# PC O-18:0_18:1

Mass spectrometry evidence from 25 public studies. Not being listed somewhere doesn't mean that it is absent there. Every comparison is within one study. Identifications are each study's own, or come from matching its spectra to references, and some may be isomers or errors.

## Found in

blood plasma (Homo sapiens) — 3 studies
MIA PaCa-2 cells (Homo sapiens) — 3 studies
blood plasma (Mus musculus) — 3 studies
1771 cells (Canis lupus familiaris) — 1 study
Abram cells (Canis lupus familiaris) — 1 study
Angus cells (Canis lupus familiaris) — 1 study
Bliley cells (Canis lupus familiaris) — 1 study
C2 cells (Canis lupus familiaris) — 1 study
CML10C2 cells (Canis lupus familiaris) — 1 study
CML6M cells (Canis lupus familiaris) — 1 study
CMT12 cells (Canis lupus familiaris) — 1 study
CMT27 cells (Canis lupus familiaris) — 1 study
CTAC cells (Canis lupus familiaris) — 1 study
Cindy-HSA cells (Canis lupus familiaris) — 1 study
D17 cells (Canis lupus familiaris) — 1 study
DH82 cells (Canis lupus familiaris) — 1 study
Den-HSA cells (Canis lupus familiaris) — 1 study
Gracie cells (Canis lupus familiaris) — 1 study
HMPOS cells (Canis lupus familiaris) — 1 study
Jones cells (Canis lupus familiaris) — 1 study
McKinley cells (Canis lupus familiaris) — 1 study
Nike cells (Canis lupus familiaris) — 1 study
OS24 cells (Canis lupus familiaris) — 1 study
OSA8 cells (Canis lupus familiaris) — 1 study
PARKS cells (Canis lupus familiaris) — 1 study
SB cells (Canis lupus familiaris) — 1 study
STSA-1 cells (Canis lupus familiaris) — 1 study
Tyler1 cells (Canis lupus familiaris) — 1 study
Tyler2 cells (Canis lupus familiaris) — 1 study
Yamane cells (Canis lupus familiaris) — 1 study
HEK293 cells (Homo sapiens) — 1 study
K562 cells (Homo sapiens) — 1 study
dedifferentiated liposarcoma cells (Homo sapiens) — 1 study
subcutaneous adipose tissue (Homo sapiens) — 1 study
visceral adipose tissue (Homo sapiens) — 1 study
A549 cells (Homo sapiens) — 1 study
A549 cells (Homo sapiens with Rickettsia parkeri) — 1 study
HCT116 spheroids (Homo sapiens) — 1 study
HT-29 spheroids (Homo sapiens) — 1 study
PANC-1 cells (Homo sapiens) — 1 study
RCC4 cells (Homo sapiens) — 1 study
C2C12 cells (Mus musculus) — 1 study
heart (Mus musculus) — 1 study
embryonic fibroblasts (Mus musculus) — 1 study
bone marrow myeloid cells (Mus musculus) — 1 study
heart ventricle (Mus musculus) — 1 study
CD8+ T cells (Mus musculus) — 1 study
bone marrow-derived macrophages (Mus musculus) — 1 study
blood serum (Rattus norvegicus) — 1 study
optic tectum (Xenopus laevis) — 1 study

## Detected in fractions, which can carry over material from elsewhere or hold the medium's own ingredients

skeletal muscle, mitochondria (Homo sapiens) — 1 study
kidney cortex, mitochondria (Rattus norvegicus) — 1 study

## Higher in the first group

swim training (4 weeks) vs non-swimming [blood plasma of adult male FVB/N mice]: 1.6-fold (n=6)
alkylglycerol diet vs standard chow, in dilated cardiomyopathy [blood plasma of 26-week-old female mice]: 8.7-fold (n=7)
alkylglycerol diet vs standard chow, in non-transgenic mice [blood plasma of 26-week-old female mice]: 9.7-fold (n=11)
alkylglycerol diet vs standard chow, in dilated cardiomyopathy [blood plasma of 26-week-old male mice]: 6.7-fold (n=8)
cerulenin (IC50, 48 h) vs control [human HCT 116 colorectal cancer spheroids]: 2.4-fold (n=5)
alkylglycerol diet vs standard chow, in dilated cardiomyopathy [ventricles of 26-week-old female mice]: 4.9-fold (n=7)
alkylglycerol diet vs standard chow, in non-transgenic mice [ventricles of 26-week-old female mice]: 6.2-fold (n=11)
alkylglycerol diet vs standard chow, in dilated cardiomyopathy [ventricles of 26-week-old male mice]: 4.8-fold (n=8)
alkylglycerol diet vs standard chow, in non-transgenic mice [ventricles of 26-week-old male mice]: 6.3-fold (n=7)

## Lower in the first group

streptozotocin-induced diabetes (16 weeks) vs non-diabetic vehicle [blood plasma of adult male FVB/NJ mice]: 2.4-fold (n=6)
phosphoethanolamine (1 day) vs control medium [activated OT-I CD8+ T cells from mice expanded in culture]: 2.6-fold (n=5)
phosphoethanolamine (3 days) vs control medium [activated OT-I CD8+ T cells from mice expanded in culture]: 4.2-fold (n=5)
phosphoethanolamine (5 days) vs control medium [activated OT-I CD8+ T cells from mice expanded in culture]: 3.7-fold (n=5)